LOC100136420 Lysozyme g, Salmo salar

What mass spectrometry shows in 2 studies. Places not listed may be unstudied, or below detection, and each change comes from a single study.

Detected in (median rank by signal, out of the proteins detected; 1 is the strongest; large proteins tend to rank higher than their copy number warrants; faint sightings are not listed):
* skin mucus | no. 300 of 860 (1 study)
* pituitary gland | no. 5300 of 9400 (1 study)
* telencephalon | no. 6300 of 9700 (1 study)